**pclaf.L, PCNA-associated factor, Xenopus laevis**

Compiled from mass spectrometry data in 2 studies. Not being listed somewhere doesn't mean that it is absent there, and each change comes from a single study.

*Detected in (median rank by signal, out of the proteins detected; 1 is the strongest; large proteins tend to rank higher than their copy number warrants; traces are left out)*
- oocytes [no. 730 of 5100 (1 study)]

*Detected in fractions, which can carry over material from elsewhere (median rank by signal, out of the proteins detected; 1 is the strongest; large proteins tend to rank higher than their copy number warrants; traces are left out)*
- egg extract, chromatin [no. 83 of 500 (1 study)]

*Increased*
- chromatin-bound proteins from sperm chromatin incubated in Xenopus laevis egg extract; UV-C (2000 J/m2) treated vs untreated sperm chromatin, both in mock-depleted extract: 2.5-fold (n=4)

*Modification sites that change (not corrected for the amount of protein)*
- S77 phosphorylation (A0A1L8H048): progesterone-matured Xenopus laevis oocytes injected with HA-TRIM21 mRNA; Gwl depletion vs control antibody, 4 h after germinal vesicle breakdown: 3.7-fold lower (n=5)